## YAF2 (YY1-associated factor 2), Homo sapiens [Q8IY57]

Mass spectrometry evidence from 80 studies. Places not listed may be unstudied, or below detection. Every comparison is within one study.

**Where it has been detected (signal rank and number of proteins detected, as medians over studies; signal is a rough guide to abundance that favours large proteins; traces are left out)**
- H1688 cells [rank 1100 of 2200 (1 study)]
- RCC4 cells [rank 2400 of 6300 (1 study)]
- C-28/I2 cells [rank 2000 of 3800 (1 study)]
- ERα-CALUX cells [rank 2300 of 4700 (1 study)]
- OCI-AML3 cells [rank 2400 of 4300 (1 study)]
- prostate cancer cells [rank 3700 of 9600 (1 study)]
- OCI-AML2 cells [rank 2500 of 4400 (1 study)]
- Kasumi-1 cells [rank 2600 of 4500 (1 study)]
- OPM-2 cells [rank 3600 of 8100 (1 study)]
- MV4-11 cells [rank 3400 of 6600 (2 studies, 1300 to 5500)]
- SEM cells [rank 3800 of 8100 (1 study)]
- LP-1 cells [rank 3900 of 8100 (1 study)]
- Huh7 cells (Homo sapiens with Severe acute respiratory syndrome coronavirus 2) [rank 2800 of 4200 (1 study)]
- A375 cells [rank 3600 of 6100 (2 studies, 3300 to 3900)]
- HEK293T cells [rank 4000 of 7300 (6 studies, 3300 to 5700)]
- SW480 cells [rank 4300 of 8500 (2 studies, 3800 to 4800)]
- LS174T cells [rank 3800 of 6000 (1 study)]
- HT-1080 cells [rank 3500 of 5000 (1 study)]
- HEK293 cells [rank 4200 of 7100 (11 studies, middle half 3600 to 4400)]
- VCaP cells [rank 4300 of 7100 (1 study)]
- SW620 cells [rank 4600 of 7900 (1 study)]
- A549-hACE2 cells (Homo sapiens with Severe acute respiratory syndrome coronavirus 2) [rank 4300 of 6700 (1 study)]
- lymphoma cell lines [rank 5100 of 9100 (1 study)]
- fibroblasts [rank 4700 of 7600 (1 study)]
- iPSC-derived cardiomyocytes [rank 5700 of 11000 (1 study)]
- A549-hACE2 cells [rank 4500 of 6700 (1 study)]
- pancreatic neuroendocrine neoplasm [rank 4800 of 7000 (1 study)]
- mobilized peripheral blood CD34+ cells [rank 5200 of 8300 (1 study)]
- CD4+ T cells [rank 5100 of 7700 (1 study)]
- leukemic stem/progenitor cells [rank 5200 of 7800 (1 study)]
- T-REx-293 cells [rank 5700 of 8900 (1 study)]
- NCI-H929 cells [rank 5600 of 8500 (1 study)]
- neural stem cells [rank 5600 of 8400 (2 studies, 4300 to 6900)]
- RC-K8 cells [rank 5500 of 7800 (1 study)]
- A549 cells [rank 5600 of 8100 (5 studies, 3800 to 6500)]

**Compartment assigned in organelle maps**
- nucleus [U2OS cells, NCI-H1568 cells, NCI-H1975 cells, NCI-H2009 cells, NCI-H727 cells, HEK293 cells]
- nucleosol [HCC827 cells, MCF7 cells, NCI-H322 cells]

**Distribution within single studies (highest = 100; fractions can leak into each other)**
- haematopoietic and lymphoid cancer cell lines 100, lung cancer cell lines 60, ovary cancer cell lines 57, endometrium cancer cell lines 54, down to thyroid cancer cells 21
- HCC1954 cells 100, MCF7 cells 66, HCC1569 cells 65, HCC1187 cells 63, down to HCC70 cells 49
- fractions of neural stem cells: nucleus 100, whole 27, cytosol 16

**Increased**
- NS1 G184R vs NS1 G184 virus (S103/I106 background), in human A549 cells: 1.7-fold (n=6)
- NS1 G184R vs NS1 G184 virus (F103/M106 background), in human A549 cells: 1.9-fold (n=6)
- NS1 G184R vs NS1 G184 virus (dsRNA-binding mutant, F103/M106 background), in human A549 cells: 1.9-fold (n=6)
- embryoid bodies vs iPSCs, in embryoid bodies differentiated from human hi12 iPSCs vs human hi12 induced pluripotent stem cells: 7.1-fold (n=3)
- induced hepatocytes vs iPSCs, both control, in induced hepatocytes differentiated from human iPSCs in culture vs human induced pluripotent stem cells: quantified only in iHep control (n=5)
- day 1 vs day 0 of neuronal differentiation, in H9 human embryonic stem cells differentiating into induced neurons by NGN2 induction: 1.9-fold (n=2)
- day 2 vs day 0 of neuronal differentiation, in H9 human embryonic stem cells differentiating into induced neurons by NGN2 induction: 3.2-fold (n=2)
- day 4 vs day 0 of neuronal differentiation, in H9 human embryonic stem cells differentiating into induced neurons by NGN2 induction: 2.9-fold (n=2)
- day 6 vs day 0 of neuronal differentiation, in H9 human embryonic stem cells differentiating into induced neurons by NGN2 induction: 3.6-fold (n=2); this study has 3 more such comparisons
- large cell neuroendocrine carcinoma vs adenocarcinoma, in early-stage non-small cell lung cancer tumours: 1.5-fold (n=10)
- temozolomide for 6 days vs untreated, in human U251 glioblastoma cells under continuous temozolomide treatment: 1.6-fold (n=5)

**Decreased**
- gefitinib (48 h) vs untreated, both with control siRNA, in human A431 epidermoid carcinoma cells: 1.3-fold (n=3)
- gefitinib (48 h) vs untreated, both with BCL6 siRNA, in human A431 epidermoid carcinoma cells: 1.4-fold (n=3)
- PR8 virus with NS1 F103/M106 infection vs mock, in human A549 cells: 1.6-fold (n=6)
- doxycycline-induced EWSR1-FLI1 knockdown vs untreated, in human A673 Ewing sarcoma cells with doxycycline-inducible EWSR1-FLI1 shRNA: 2.9-fold (n=3)
- menadione vs untreated, in human DU145 prostate cancer cells: 1.7-fold (n=4)
- doxycycline-induced EWSR1-FLI1 knockdown vs untreated, in human EW-7 Ewing sarcoma cells with doxycycline-inducible EWSR1-FLI1 shRNA: 3.9-fold (n=3)
- gefitinib-resistant HCC827/GR vs parental HCC827, in human HCC827 lung adenocarcinoma cells: 1.9-fold (n=3)
- MG132 vs DMSO in cysteine-free medium, in human HEK293T cells: 1.5-fold (n=4)
- venetoclax-azacitidine resistant subline vs parental, in human HL-60 acute myeloid leukemia cells: 1.9-fold (n=4)
- DMAG-17 (3 days) vs untreated, in proliferative early-passage human IMR90 lung fibroblasts: 1.9-fold (n=3)
- iPSC 201B7 vs parental dermal fibroblasts, in human induced pluripotent stem cells 201B7 vs human dermal fibroblasts HDF1388 in culture: quantified only in Fibroblasts (n=3)
- long-term estrogen deprivation vs parental regular medium, in human MCF7 breast cancer cells: 1.8-fold (n=3)
- TR-57 (150 nM, 48 h) vs DMSO vehicle, in human MDA-MB-231 triple-negative breast cancer cells: 1.5-fold (n=11)
- CD44 siRNA knockdown vs control, in human MDA-MB-468 breast cancer cells: 1.5-fold (n=3)
- doxycycline-induced EWSR1-FLI1 knockdown vs untreated, in human MHH-ES-1 Ewing sarcoma cells with doxycycline-inducible EWSR1-FLI1 shRNA: 2.1-fold (n=3)
- compound T (48 h) vs DMSO, in human NCI-H660 cells: quantified only in H660 DMSO (n=3)
- 5 uM brequinar (24 h) vs DMSO, in human PaTu-8988T pancreatic cancer cells: 1.4-fold (n=3)
- CTCF degradation by IAA (24 h) vs untreated, in human SEM B-cell acute lymphoblastic leukemia cells carrying an auxin-inducible degron on CTCF: 1.5-fold (n=3)
- 10 µM TBBPS vs DMSO (8 days), in in vitro differentiated human SGBS adipocytes: 2.6-fold (n=4)
- differentiated vs undifferentiated, wild type, in human SH-SY5Y neuroblastoma cells: 2.6-fold (n=3)
- MPP8 knockout vs non-targeting control, in human SK-N-BE2 neuroblastoma cells expressing Cas9: quantified only in NTC control (n=3)

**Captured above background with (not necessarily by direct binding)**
- RING1B pull-down vs IgG control, cycling cells, in anti-RING1B pull-downs from human fibroblasts vs anti-IgG pull-downs from human fibroblasts: quantified only in Cycling RING1B (n=3)
- RING1B pull-down vs IgG control, quiescent cells, in anti-RING1B pull-downs from human fibroblasts vs anti-IgG pull-downs from human fibroblasts: quantified only in Quiescent RING1B (n=3)

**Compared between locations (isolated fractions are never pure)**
- nucleus vs cytosol, resting cells, in Homo sapiens CD4+ T cells: 2.8-fold higher (n=3)
- immortalized HCMEC/D3 cells vs primary HBMVEC, in Homo sapiens: 3.5-fold higher (n=3)
- hiPS cells vs HEK293 cells, both carrying inducible KRAB-dCas9, in Homo sapiens: quantified only in HEK293 (n=3)
- nucleus vs whole cell input, in human neural stem cells: 3.7-fold higher (n=4)
- nucleus vs cytosol, in human neural stem cells: 6.1-fold higher (n=4)

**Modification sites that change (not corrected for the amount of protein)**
- S166 phosphorylation (Q8IY57): additional 10% serum (10 min) vs untreated, in human SU-DHL-4 cells: 14-fold lower (n=4)
- S167 phosphorylation (Q8IY57): 1 day vs 0 min of differentiation, in human pluripotent stem cells differentiating into cerebral organoids: 1.4-fold higher (n=4)
- S167 phosphorylation (Q8IY57): 4 days vs 0 min of differentiation, in human pluripotent stem cells differentiating into cerebral organoids: 2-fold higher (n=4)
- S167 phosphorylation (Q8IY57): 8 days vs 0 min of differentiation, in human pluripotent stem cells differentiating into cerebral organoids: 1.9-fold higher (n=4)
- S174 phosphorylation (Q8IY57): DYRK1B-SFB overexpression (doxycycline, 36 h) vs DYRK1B control line, in human RPE1 epithelial cells: 1.4-fold lower (n=2)
- S57 phosphorylation (Q8IY57): 10% serum (10 min) vs untreated, in human BT-474 cells: 2.2-fold higher (n=4)
- S57 phosphorylation (Q8IY57): 10% serum (10 min) vs untreated, in human cardiac myocytes (HCM) in culture: 4.7-fold higher (n=4)
- S57 phosphorylation (Q8IY57): 10% serum (10 min) vs untreated, in human DLD-1 cells: 2-fold higher (n=4)
- S57 phosphorylation (Q8IY57): 10% serum (10 min) vs untreated, in human ML-1 cells: 1.7-fold higher (n=4)
- S57 phosphorylation (Q8IY57): SCF (8 min) vs untreated, in human skin-derived mast cells cultured from skin: 2.2-fold higher (n=3)
- S57 phosphorylation (Q8IY57): SCF (30 min) vs untreated, in human skin-derived mast cells cultured from skin: 3.2-fold higher (n=3)
- S57 phosphorylation (Q8IY57): SCF (8 min) vs untreated, in human skin-derived mast cells cultured from foreskin tissue: 2.2-fold higher (n=3)
- S57 phosphorylation (Q8IY57): SCF (30 min) vs untreated, in human skin-derived mast cells cultured from foreskin tissue: 3.2-fold higher (n=3)
- S6 phosphorylation (Q8IY57): SCF (8 min) vs untreated, in human skin-derived mast cells cultured from skin: 2.9-fold lower (n=3)
- S6 phosphorylation (Q8IY57): SCF (30 min) vs untreated, in human skin-derived mast cells cultured from skin: 3.5-fold lower (n=3)
- S6 phosphorylation (Q8IY57): SCF (8 min) vs untreated, in human skin-derived mast cells cultured from foreskin tissue: 5.9-fold lower (n=3)
- S6 phosphorylation (Q8IY57): SCF (30 min) vs untreated, in human skin-derived mast cells cultured from foreskin tissue: 3.5-fold lower (n=3)